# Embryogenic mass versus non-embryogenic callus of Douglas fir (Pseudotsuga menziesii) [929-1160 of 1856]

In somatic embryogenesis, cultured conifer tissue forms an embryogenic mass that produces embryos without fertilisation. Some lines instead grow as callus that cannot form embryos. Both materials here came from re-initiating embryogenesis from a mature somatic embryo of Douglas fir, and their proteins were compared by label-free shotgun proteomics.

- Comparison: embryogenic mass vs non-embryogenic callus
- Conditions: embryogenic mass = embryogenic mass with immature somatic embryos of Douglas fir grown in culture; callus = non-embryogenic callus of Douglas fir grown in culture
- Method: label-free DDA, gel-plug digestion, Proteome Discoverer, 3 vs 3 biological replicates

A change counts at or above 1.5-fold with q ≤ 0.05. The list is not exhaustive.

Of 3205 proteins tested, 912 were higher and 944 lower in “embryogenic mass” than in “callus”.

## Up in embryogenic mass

| Id | Description | Fold change | Consistent replicates | q |
| --- | --- | --- | --- | --- |
| PSME_00026541-RA | reticulon-like protein B2 | 3.2x | 3/3 | 0.0008 |
| PSME_00039878-RA | myelodysplasia-myeloid leukemia factor 1-interacting protein | 3.2x | 3/3 | 0.008 |
| PSME_00051095-RA | UDP-glucosyl transferase 73C3 | 3.2x | 3/3 | 0.02 |
| PSME_00012237-RA | NADPH--cytochrome P450 reductase-like | 3.2x | 3/3 | 0.0003 |
| PSME_00049627-RA | AP-4 complex subunit epsilon isoform X1 | 3.2x | 3/3 | 0.02 |
| PSME_00017532-RA | actin-related protein 5 | 3.2x | 3/3 | 0.02 |
| PSME_00034734-RA | 40S ribosomal protein S17 | 3.2x | 3/3 | 0.0003 |
| PSME_00016621-RA | 60S ribosomal protein L17-2-like isoform X1 | 3.2x | 3/3 | 0.003 |
| PSME_00026337-RA | protein IQ-DOMAIN 31-like | 3.2x | 3/3 | 0.005 |
| PSME_00019987-RA | zinc finger protein GIS2 | 3.2x | 3/3 | 0.002 |
| PSME_00030732-RA | 60S ribosomal protein L5 | 3.2x | 3/3 | 0.0005 |
| PSME_00023645-RA | SUMO-activating enzyme subunit 2 | 3.2x | 3/3 | 0.001 |
| PSME_00000005-RA | Alpha-crystallin domain 32.1, putative isoform 1 | 3.2x | 3/3 | 0.03 |
| PSME_00020701-RA | 60S ribosomal protein L14-1 | 3.2x | 3/3 | 0.0005 |
| PSME_00025154-RA | mRNA turnover protein 4 homolog | 3.2x | 3/3 | 0.001 |
| PSME_00000094-RA | DNA replication licensing factor MCM2 | 3.2x | 3/3 | 0.0009 |
| PSME_00041897-RA | Bifunctional aspartokinase/homoserine dehydrogenase | 3.2x | 3/3 | 0.0003 |
| PSME_00015091-RA | beta-glucosidase 12-like isoform X2 | 3.1x | 2/2 | 0.007 |
| PSME_00029755-RA | LOW QUALITY PROTEIN: AMP deaminase | 3.1x | 3/3 | 0.03 |
| PSME_00053409-RA |  | 3.1x | 3/3 | 0.002 |
| PSME_00008213-RA | histone H2A.1 | 3.1x | 3/3 | 0.02 |
| PSME_00038197-RA | gamma-D-glutamyl-meso-diaminopimelate peptidase | 3.1x | 3/3 | 0.004 |
| PSME_00019172-RA | COBW domain-containing protein 1-like | 3.1x | 3/3 | 0.0004 |
| PSME_00016293-RA | deSI-like protein At4g17486 | 3.1x | 3/3 | 0.007 |
| PSME_00025102-RA | S-adenosylmethionine synthase 1 | 3.1x | 3/3 | 0.0004 |
| PSME_00001299-RA | tetraspanin-8 | 3.1x | 3/3 | 0.0001 |
| PSME_00015253-RA | 26S proteasome non-ATPase regulatory subunit 13 homolog B | 3.1x | 3/3 | 0.001 |
| PSME_00000032-RA | probable GPI-anchored adhesin-like protein PGA55 isoform X2 | 3.1x | 3/3 | 0.001 |
| PSME_00015294-RA | DNA-directed RNA polymerases I and III subunit RPAC1 isoform X1 | 3.1x | 3/3 | 0.003 |
| PSME_00037360-RA | 60S ribosomal protein L10a-1-like | 3.1x | 3/3 | 0.001 |
| PSME_00020216-RA | ATPase 1, plasma membrane-type | 3.1x | 3/3 | 0.0003 |
| PSME_00040188-RA | mitochondrial phosphate carrier protein 3, mitochondrial | 3.1x | 3/3 | 0.01 |
| PSME_00035372-RA | ATP sulfurylase 2 | 3x | 3/3 | 0.003 |
| PSME_00007928-RA | presequence protease 2, chloroplastic/mitochondrial-like isoform X2 | 3x | 3/3 | 0.0004 |
| PSME_00000506-RA | elongation factor G-2, mitochondrial | 3x | 3/3 | 0.003 |
| PSME_00001066-RA | protein transport protein SEC23 | 3x | 3/3 | 0.005 |
| PSME_00047697-RA | ubiquitin-conjugating enzyme E2 27 isoform X1 | 3x | 3/3 | 0.008 |
| PSME_00026301-RA | leucine-rich repeat extensin-like protein 4 | 3x | 3/3 | 0.001 |
| PSME_00027179-RA | heterogeneous nuclear ribonucleoprotein A1, A2/B1 homolog | 3x | 3/3 | 0.0008 |
| PSME_00034549-RA | nicastrin | 3x | 3/3 | 0.003 |
| PSME_00011419-RA | 14-3-3-like protein GF14 iota | 3x | 3/3 | 0.0003 |
| PSME_00028204-RA | 3-demethylubiquinone-9 3-methyltransferase domain protein | 3x | 3/3 | 0.0006 |
| PSME_00019388-RA | nascent polypeptide-associated complex subunit alpha-like protein 1 | 3x | 3/3 | 0.009 |
| PSME_00044892-RA | splicing factor 3B subunit 3 | 3x | 3/3 | 0.0006 |
| PSME_00009333-RA | UBP1-associated protein 2B-like | 3x | 3/3 | 0.006 |
| PSME_00000589-RA | nuclear-pore anchor isoform X2 | 3x | 3/3 | 0.009 |
| PSME_00045635-RA | 40S ribosomal protein S18 | 2.9x | 3/3 | 0.008 |
| PSME_00008600-RA | glucosidase 2 subunit beta isoform X1 | 2.9x | 3/3 | 0.004 |
| PSME_00028583-RA | 60S ribosomal protein L38 | 2.9x | 3/3 | 0.01 |
| PSME_00040148-RA | pyridoxal biosynthesis protein PDX1.3 | 2.9x | 3/3 | 0.002 |
| PSME_00042423-RA | 60S ribosomal protein L10 | 2.9x | 3/3 | 0.005 |
| PSME_00024357-RA | protein arginine N-methyltransferase PRMT10 | 2.9x | 3/3 | 0.003 |
| PSME_00038713-RA | LOW QUALITY PROTEIN: serine/threonine-protein kinase ATR-like | 2.9x | 3/3 | 0.007 |
| PSME_00006978-RA | nucleolin | 2.9x | 3/3 | 0.001 |
| PSME_00041933-RA | probable bifunctional riboflavin biosynthesis protein RIBA 1, chloroplastic | 2.9x | 3/3 | 0.003 |
| PSME_00034609-RA | Uncharacterized protein TCM_038232 | 2.9x | 3/3 | 0.03 |
| PSME_00034630-RA | signal recognition particle subunit SRP72 | 2.9x | 3/3 | 0.02 |
| PSME_00006448-RA | suppressor of mec-8 and unc-52 protein homolog 1-like | 2.9x | 3/3 | 0.02 |
| PSME_00045596-RA | reticulocalbin-1 | 2.9x | 3/3 | 0.004 |
| PSME_00050084-RA | 60S ribosomal protein L9 | 2.9x | 3/3 | 0.0002 |
| PSME_00019786-RA | elongation factor 1-gamma | 2.9x | 3/3 | 0.0004 |
| PSME_00038947-RA | chalcone--flavonone isomerase isoform X1 | 2.9x | 3/3 | 0.03 |
| PSME_00030979-RA | RNA-binding protein CP29B, chloroplastic | 2.9x | 3/3 | 0.02 |
| PSME_00033145-RA | 40S ribosomal protein S15 isoform X2 | 2.9x | 3/3 | 0.0005 |
| PSME_00001965-RA | Desiccation-related protein PCC13-62 | 2.9x | 2/2 | 0.03 |
| PSME_00035376-RA | microtubule-associated protein RP/EB family member 1B-like | 2.9x | 3/3 | 0.001 |
| PSME_00015524-RA | RNA-binding family protein | 2.9x | 3/3 | 0.0008 |
| PSME_00012184-RA | kinesin-13A | 2.9x | 3/3 | 0.03 |
| PSME_00042741-RA | RAB GTPase B1C isoform 1 | 2.9x | 3/3 | 0.003 |
| PSME_00028491-RA | probable alpha-glucosidase Os06g0675700 isoform X1 | 2.9x | 3/3 | 0.003 |
| PSME_00037603-RA | probable ADP-ribosylation factor GTPase-activating protein AGD8 | 2.8x | 3/3 | 0.008 |
| PSME_00002720-RA | 40S ribosomal protein S14 | 2.8x | 3/3 | 0.0007 |
| PSME_00029245-RA | zeaxanthin epoxidase, chloroplastic-like isoform X1 | 2.8x | 3/3 | 0.003 |
| PSME_00033862-RA | cell division cycle protein 48 homolog | 2.8x | 3/3 | 0.0005 |
| PSME_00000131-RA | ATP-dependent Clp protease ATP-binding subunit clpA homolog CD4B, chloroplastic | 2.8x | 3/3 | 0.002 |
| PSME_00025038-RA | abietadienol/abietadienal oxidase-like | 2.8x | 3/3 | 0.04 |
| PSME_00024021-RA | eukaryotic translation initiation factor 3 subunit L-like | 2.8x | 3/3 | 0.003 |
| PSME_00029838-RA | DEAD-box ATP-dependent RNA helicase 8 | 2.8x | 3/3 | 0.01 |
| PSME_00006614-RA | aldehyde dehydrogenase family 3 member H1 | 2.8x | 3/3 | 0.004 |
| PSME_00034743-RA | AP-4 complex subunit mu, partial | 2.8x | 3/3 | 0.001 |
| PSME_00003251-RA | large subunit GTPase 1 homolog | 2.8x | 3/3 | 0.02 |
| PSME_00050777-RA | profilin-2 | 2.8x | 3/3 | 0.002 |
| PSME_00028919-RA | probable signal peptidase complex subunit 2 | 2.8x | 3/3 | 0.04 |
| PSME_00006420-RA | conserved oligomeric Golgi complex subunit 3 | 2.8x | 3/3 | 0.02 |
| PSME_00000380-RA | histone H2B-like | 2.7x | 3/3 | 0.01 |
| PSME_00043523-RA | DCD domain protein, putative isoform 2 | 2.7x | 3/3 | 0.001 |
| PSME_00050333-RA | translocase of chloroplast 34, chloroplastic | 2.7x | 3/3 | 0.006 |
| PSME_00032288-RA | mitochondrial import inner membrane translocase subunit TIM44-2 | 2.7x | 3/3 | 0.005 |
| PSME_00021154-RA | E3 ubiquitin-protein ligase KEG-like isoform X2 | 2.7x | 3/3 | 0.004 |
| PSME_00009009-RA | adenosylhomocysteinase 1-like isoform X1 | 2.7x | 3/3 | 0.0003 |
| PSME_00023019-RA | uninformative | 2.7x | 3/3 | 0.001 |
| PSME_00002052-RA | Polymerase/histidinol phosphatase-like | 2.7x | 3/3 | 0.03 |
| PSME_00020215-RA | 6-phosphogluconate dehydrogenase, decarboxylating 1, chloroplastic-like isoform X3 | 2.7x | 3/3 | 0.0004 |
| PSME_00050779-RA | protein SUPPRESSOR OF GENE SILENCING 3-like | 2.7x | 3/3 | 0.0004 |
| PSME_00001055-RA | 70 kDa peptidyl-prolyl isomerase-like isoform X1 | 2.7x | 3/3 | 0.0001 |
| PSME_00013746-RA | Vesicle-associated membrane protein 726 isoform 2 | 2.7x | 3/3 | 0.0002 |
| PSME_00052508-RA | protein PSP2 | 2.7x | 3/3 | 0.002 |
| PSME_00050277-RA | Peptidyl-prolyl cis-trans isomerase Pin1 | 2.7x | 3/3 | 0.01 |
| PSME_00041112-RA | Glycerol-3-phosphate acyltransferase 6 | 2.7x | 3/3 | 0.03 |
| PSME_00000128-RA | protein RRP45A | 2.7x | 3/3 | 0.002 |
| PSME_00004521-RA | protein DCL, chloroplastic-like | 2.7x | 3/3 | 0.02 |
| PSME_00008845-RA | elongation factor 1-gamma 2-like | 2.7x | 3/3 | 0.004 |
| PSME_00005765-RA | putative chromatin-remodeling complex ATPase chain | 2.7x | 3/3 | 0.04 |
| PSME_00001722-RA | probable rhamnogalacturonate lyase B | 2.7x | 3/3 | 0.04 |
| PSME_00042189-RA | ras-related protein RABH1e-like | 2.7x | 3/3 | 0.0006 |
| PSME_00040287-RA | 26S proteasome non-ATPase regulatory subunit 1 homolog A-like | 2.7x | 3/3 | 0.001 |
| PSME_00047031-RA | ras-related protein Rab11A | 2.7x | 3/3 | 0.0009 |
| PSME_00042297-RA | glutathione s-transferase, putative | 2.7x | 3/3 | 0.002 |
| PSME_00022411-RA | not_annotated | 2.7x | 3/3 | 0.0003 |
| PSME_00048624-RA | transmembrane emp24 domain-containing protein p24beta3 | 2.7x | 3/3 | 0.002 |
| PSME_00029479-RA | nephrocystin-3 | 2.6x | 3/3 | 0.04 |
| PSME_00003916-RA | 26S protease regulatory subunit 8 homolog A | 2.6x | 3/3 | 0.0008 |
| PSME_00056337-RA | splicing factor 3B subunit 1 | 2.6x | 3/3 | 0.007 |
| PSME_00044127-RA | non-specific phospholipase C4 isoform X2 | 2.6x | 3/3 | 0.02 |
| PSME_00000424-RA | WD repeat-containing protein 43-like | 2.6x | 3/3 | 0.0009 |
| PSME_00031388-RA | probable prolyl 4-hydroxylase 3 | 2.6x | 3/3 | 0.02 |

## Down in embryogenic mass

| Id | Protein | Fold change | Consistent replicates | q |
| --- | --- | --- | --- | --- |
| PSME_00032957-RA | ribulose-phosphate 3-epimerase, cytoplasmic isoform | 3.8x | 2/2 | 0.03 |
| PSME_00036238-RA | aspartic proteinase nepenthesin-2-like | 3.8x | 3/3 | 0.004 |
| KRHB1_HUMAN |  | 3.8x | 3/3 | 0.02 |
| PSME_00012288-RA | serine carboxypeptidase-like 42 | 3.8x | 3/3 | 0.005 |
| PSME_00022438-RA | glycerophosphodiester phosphodiesterase GDPD6-like | 3.8x | 3/3 | 0.0007 |
| PSME_00001070-RA | Alcohol dehydrogenase 1 | 3.8x | 3/3 | 0.007 |
| PSME_00031787-RA | bifunctional 3-dehydroquinate dehydratase/shikimate dehydrogenase, chloroplastic isoform X1 | 3.7x | 3/3 | 0.0001 |
| PSME_00045546-RA | fad oxidoreductase, putative | 3.7x | 3/3 | 0.008 |
| PSME_00003758-RA | ribulose 1,5-bisphosphate carboxylase/oxygenase large subunit (chloroplast) | 3.7x | 3/3 | 0.001 |
| PSME_00036347-RA | dnaJ homolog subfamily B member 13-like | 3.7x | 2/2 | 0.009 |
| PSME_00002414-RA | major allergen Pru ar 1 | 3.6x | 3/3 | 0.002 |
| PSME_00021906-RA | D-2-hydroxyglutarate dehydrogenase, mitochondrial isoform X2 | 3.6x | 3/3 | 0.0003 |
| PSME_00013306-RA | translation initiation factor IF-2, chloroplastic isoform X1 | 3.6x | 3/3 | 0.0004 |
| PSME_00020416-RA | purple acid phosphatase 23 | 3.6x | 3/3 | 0.01 |
| PSME_00037078-RA | D-amino-acid transaminase, chloroplastic | 3.6x | 3/3 | 0.002 |
| PSME_00038868-RA | beta-ureidopropionase | 3.6x | 3/3 | 0.006 |
| PSME_00001428-RA | short-chain type dehydrogenase/reductase | 3.6x | 2/2 | 0.003 |
| PSME_00049304-RA | probable leucine-rich repeat receptor-like protein kinase At1g35710 | 3.6x | 3/3 | 0.02 |
| PSME_00032714-RA | Fatty acid amide hydrolase | 3.5x | 3/3 | 0.009 |
| PSME_00027608-RA | tubulin beta-1 chain isoform X2 | 3.5x | 3/3 | 0.0003 |
| PSME_00048381-RA | glycine-rich RNA-binding protein 3, mitochondrial-like | 3.5x | 3/3 | 0.003 |
| PSME_00007880-RA | phosphoribulokinase, chloroplastic | 3.5x | 2/2 | 0.02 |
| PSME_00000020-RA | NAD(P)-binding Rossmann-fold superfamily protein isoform 1 | 3.5x | 3/3 | 0.004 |
| PSME_00024920-RA | IAA-amino acid hydrolase ILR1-like 6 | 3.5x | 3/3 | 0.0003 |
| PSME_00000217-RA | rab family GTPase | 3.5x | 3/3 | 0.001 |
| PSME_00015164-RA | probable 6-phosphogluconolactonase 4, chloroplastic isoform X1 | 3.5x | 3/3 | 0.002 |
| PSME_00014881-RA | plasma membrane-associated cation-binding protein 1 | 3.5x | 3/3 | 0.0004 |
| PSME_00023602-RA | fructose-1,6-bisphosphatase, cytosolic | 3.5x | 3/3 | 0.003 |
| PSME_00010234-RA | citrate synthase, mitochondrial | 3.5x | 3/3 | 0.0001 |
| PSME_00010391-RA | Long-chain acyl-CoA synthetase 6 | 3.4x | 3/3 | 0.0003 |
| PSME_00020464-RA | phosphoglycerate kinase | 3.4x | 3/3 | 0.02 |
| PSME_00026577-RA | S-adenosylmethionine synthase 2 | 3.4x | 3/3 | 0.002 |
| PSME_00009782-RA | caffeic acid 3-O-methyltransferase | 3.4x | 3/3 | 0.004 |
| PSME_00052770-RA | cysteine-rich receptor-like protein kinase 10 | 3.4x | 2/2 | 0.04 |
| PSME_00009115-RA | heparanase-like protein 3 isoform X1 | 3.4x | 2/2 | 0.03 |
| PSME_00019943-RA | zeaxanthin epoxidase, chloroplastic | 3.4x | 2/2 | 0.008 |
| PSME_00014395-RA | ATPase 10, plasma membrane-type | 3.3x | 3/3 | 0.004 |
| PSME_00037865-RA | endo-1,3 | 3.3x | 3/3 | 0.0003 |
| PSME_00021737-RA | Mercaptopyruvate sulfurtransferase 1 isoform 3 | 3.3x | 3/3 | 7e-05 |
| PSME_00052572-RA | zerumbone synthase | 3.3x | 3/3 | 0.004 |
| PSME_00010082-RA | tropinone reductase homolog At1g07440-like isoform X2 | 3.3x | 3/3 | 0.0003 |
| PSME_00033160-RA | pumilio homolog 1 | 3.3x | 3/3 | 0.01 |
| PSME_00004251-RA | glycoside hydrolase family 18 protein | 3.3x | 2/2 | 0.004 |
| PSME_00030252-RA | probable enoyl-CoA hydratase, mitochondrial | 3.3x | 3/3 | 0.002 |
| PSME_00052854-RA | elongation factor Tu, chloroplastic-like | 3.3x | 2/2 | 0.01 |
| PSME_00014058-RA | probable beta-D-xylosidase 6 | 3.3x | 3/3 | 0.0004 |
| PSME_00056717-RA | fasciclin-like arabinogalactan protein 8 | 3.3x | 3/3 | 0.002 |
| PSME_00001416-RA | sulfite oxidase-like isoform X2 | 3.3x | 3/3 | 0.0007 |
| PSME_00015941-RA | glutathione S-transferase DHAR2-like | 3.3x | 3/3 | 0.002 |
| PSME_00048855-RA | methyl-CpG-binding domain-containing protein 11-like | 3.3x | 3/3 | 0.004 |
| PSME_00006186-RA | citrate synthase, mitochondrial | 3.3x | 3/3 | 0.0003 |
| PSME_00011516-RA | Strictosidine synthase-like 3 | 3.3x | 3/3 | 0.0002 |
| PSME_00013809-RA | 4-coumarate--CoA ligase-like 5 | 3.2x | 3/3 | 0.0004 |
| PSME_00047495-RA | Delta(3,5)-Delta(2,4)-dienoyl-CoA isomerase | 3.2x | 3/3 | 0.003 |
| PSME_00018464-RA | malate dehydrogenase | 3.2x | 3/3 | 0.04 |
| PSME_00009380-RA | elongation factor 1-alpha | 3.2x | 3/3 | 0.0005 |
| PSME_00056511-RA | aspartic proteinase nepenthesin-1-like | 3.2x | 3/3 | 0.0001 |
| PSME_00008314-RA | probable pectinesterase/pectinesterase inhibitor 51 | 3.2x | 3/3 | 0.01 |
| PSME_00046256-RA | primary amine oxidase-like | 3.2x | 2/2 | 0.05 |
| PSME_00053443-RA | 2-Cys peroxiredoxin BAS1, chloroplastic | 3.2x | 3/3 | 0.0007 |
| PSME_00040503-RA | mitochondrial import inner membrane translocase subunit tim54 isoform X2 | 3.2x | 3/3 | 0.01 |
| PSME_00034021-RA | NECAP-like protein CG9132 | 3.2x | 3/3 | 0.001 |
| PSME_00051893-RA | L-lactate dehydrogenase A-like | 3.1x | 3/3 | 0.0004 |
| PSME_00001455-RA | Glucose-6-phosphate isomerase isoform 1 | 3.1x | 3/3 | 0.0005 |
| PSME_00042985-RA | purple acid phosphatase 23 isoform X1 | 3.1x | 3/3 | 0.006 |
| PSME_00003908-RA | 1,2-dihydroxy-3-keto-5-methylthiopentene dioxygenase 2 | 3.1x | 3/3 | 0.002 |
| PSME_00023357-RA | 2-hydroxyacyl-CoA lyase | 3.1x | 3/3 | 0.0003 |
| PSME_00043603-RA | lipoxygenase homology domain-containing protein 1-like | 3.1x | 3/3 | 0.004 |
| PSME_00020902-RA | bark storage protein A | 3.1x | 3/3 | 0.009 |
| PSME_00026001-RA |  | 3.1x | 2/2 | 0.01 |
| PSME_00024935-RA | citrin precursor | 3.1x | 3/3 | 0.001 |
| PSME_00040846-RA | 2-oxoacid-dependent dioxygenase | 3.1x | 3/3 | 0.0004 |
| PSME_00041836-RA | electron transfer flavoprotein subunit beta, mitochondrial | 3.1x | 3/3 | 0.001 |
| PSME_00007510-RA | GDSL esterase/lipase At4g01130-like | 3.1x | 3/3 | 0.006 |
| PSME_00017219-RA | uncharacterized GPI-anchored protein At1g61900-like | 3.1x | 3/3 | 0.0007 |
| PSME_00034449-RA | G2484-1 protein, putative isoform 1 | 3.1x | 3/3 | 0.0004 |
| PSME_00015517-RA | small heat shock protein, chloroplastic-like | 3.1x | 3/3 | 0.009 |
| PSME_00027493-RA | stem-specific protein TSJT1-like | 3x | 3/3 | 0.004 |
| PSME_00037808-RA | mitochondrial outer membrane protein porin of 34 kDa | 3x | 3/3 | 0.0002 |
| PSME_00002244-RA | Localized to the inner membrane of the chloroplast | 3x | 2/2 | 0.008 |
| PSME_00046409-RA | thioredoxin-like 2, chloroplastic | 3x | 3/3 | 0.006 |
| PSME_00013240-RA | NADP-dependent malic enzyme | 3x | 3/3 | 0.0001 |
| PSME_00028017-RA | 2-alkenal reductase (NADP(+)-dependent)-like | 3x | 2/2 | 0.04 |
| PSME_00036307-RA | basic 7S globulin-like | 3x | 3/3 | 0.03 |
| PSME_00016171-RA | probable RNA-binding protein 46 | 3x | 3/3 | 0.0001 |
| PSME_00002559-RA | heat shock protein 83 | 3x | 3/3 | 8e-05 |
| PSME_00004917-RA | probable acyl-activating enzyme 18, peroxisomal isoform X1 | 3x | 3/3 | 0.006 |
| PSME_00018736-RA | peroxisomal (S)-2-hydroxy-acid oxidase GLO1-like | 2.9x | 3/3 | 0.007 |
| PSME_00005557-RA | cucumber peeling cupredoxin | 2.9x | 3/3 | 6e-05 |
| PSME_00029523-RA | tyrosyl-DNA phosphodiesterase 2-like isoformX1 | 2.9x | 3/3 | 0.001 |
| PSME_00005297-RA | probable inactive purple acid phosphatase 2 | 2.9x | 3/3 | 0.004 |
| PSME_00042042-RA | plastid lipid-associated protein 3, chloroplastic-like | 2.9x | 3/3 | 7e-05 |
| PSME_00009045-RA | hypersensitive-induced response protein 1 | 2.9x | 3/3 | 0.0007 |
| PSME_00044756-RA | cysteine proteinase inhibitor 12-like | 2.9x | 3/3 | 0.005 |
| PSME_00032976-RA | putative quinone-oxidoreductase homolog, chloroplastic | 2.9x | 3/3 | 0.006 |
| PSME_00007963-RA | glycerate dehydrogenase isoform X1 | 2.9x | 3/3 | 0.001 |
| PSME_00018691-RA | ATP-dependent Clp protease proteolytic subunit 2, mitochondrial-like | 2.9x | 3/3 | 0.0007 |
| PSME_00047374-RA | Putative arsenical pump-driving ATPase | 2.9x | 3/3 | 0.003 |
| PSME_00027324-RA | alanine--tRNA ligase | 2.9x | 3/3 | 0.004 |
| PSME_00023444-RA | peptidase family protein | 2.9x | 3/3 | 0.007 |
| PSME_00034191-RA | peroxidase 4-like | 2.9x | 2/2 | 0.05 |
| PSME_00000013-RA | G-type lectin S-receptor-like serine/threonine-protein kinase At1g34300 | 2.9x | 3/3 | 0.0007 |
| PSME_00056527-RA | enolase | 2.9x | 3/3 | 0.0004 |
| PSME_00024977-RA | succinate-semialdehyde dehydrogenase, mitochondrial isoform X2 | 2.9x | 3/3 | 0.001 |
| PSME_00052443-RA | allene oxide synthase | 2.9x | 3/3 | 0.0004 |
| PSME_00015054-RA | ATP-dependent zinc metalloprotease FTSH, chloroplastic | 2.9x | 3/3 | 8e-05 |
| PSME_00044806-RA | thioredoxin X, chloroplastic | 2.9x | 3/3 | 0.01 |
| PSME_00029563-RA | ATP synthase CF1 alpha chain (chloroplast) | 2.9x | 3/3 | 0.0005 |
| PSME_00001426-RA | short-chain type dehydrogenase/reductase-like | 2.8x | 3/3 | 0.008 |
| PSME_00042401-RA | phosphoglycerate kinase, chloroplastic | 2.8x | 3/3 | 0.0004 |
| PSME_00007962-RA | glycerate dehydrogenase isoform X2 | 2.8x | 2/2 | 0.002 |
| PSME_00034625-RA | protein-tyrosine-phosphatase IBR5 | 2.8x | 2/2 | 0.04 |
| PSME_00030812-RA | 26S proteasome non-ATPase regulatory subunit 8 homolog A | 2.8x | 3/3 | 0.04 |
| PSME_00000817-RA | SAL1 phosphatase-like | 2.8x | 3/3 | 0.03 |
| PSME_00018543-RA | 2-isopropylmalate synthase 2, chloroplastic-like | 2.8x | 3/3 | 0.002 |
| PSME_00052834-RA | malate dehydrogenase, chloroplastic-like isoform X1 | 2.8x | 3/3 | 9e-05 |